== Polar metabolites in hippocampus of sedentary adult female F344 rats ==

Hippocampus was collected from adult female Fischer 344 rats that served as sedentary controls in an eight-week treadmill endurance training study. Control animals were placed on a stationary treadmill for short daily sessions to match the handling of trained rats. Frozen powdered tissue was extracted and measured by ion-pair reversed-phase liquid chromatography with negative-mode mass spectrometry, which favours charged species such as nucleotides, sugar phosphates and organic acids.

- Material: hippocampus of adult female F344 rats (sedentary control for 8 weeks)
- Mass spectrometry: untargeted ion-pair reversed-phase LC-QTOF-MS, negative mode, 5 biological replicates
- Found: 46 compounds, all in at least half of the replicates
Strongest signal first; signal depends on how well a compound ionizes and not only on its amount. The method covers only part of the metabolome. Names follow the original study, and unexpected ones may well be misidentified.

- Glutathione disulfide
- NAD+
- UDP-N-acetylglucosamine
- NADH
- AMP
- UDP-glucose
- ADP
- Taurine
- ATP
- NADP+
- Fructose 1,6-bisphosphate
- Xanthine
- Glycerol 3-phosphate
- FAD
- GDP
- UMP
- Aspartic acid
- UDP-glucuronic acid
- GMP
- Creatine
- Hypoxanthine
- GTP
- Glutamine
- NADPH
- Lactic acid
- Acetyl-CoA
- Alanine
- CMP
- Fructose 6-phosphate or Hexose phosphate
- IMP	found in 4 of 5
- Citric acid or Isocitric acid
- Adenosine
- Leucine or Isoleucine
- Pentose phosphate
- Inosine
- UDP
- Tyrosine
- Ribose 5-phosphate
- Succinic acid
- N-Acetylglucosamine 1-phosphate
- Methionine
- UTP
- Malic acid
- Valine	found in 4 of 5
- 6-Phosphogluconic acid
- Tryptophan

Nucleotides and cofactors dominate, including NAD+, NADH, the adenine nucleotides and UDP-sugars, consistent with an energy-demanding neural tissue and with a method tuned for phosphorylated anions. Glutathione disulfide ranks first, but reduced glutathione is normally far more abundant in brain, so much of this signal probably reflects oxidation during handling and differences in ionization rather than true amount. Signal intensities of different compounds are not directly comparable as concentrations.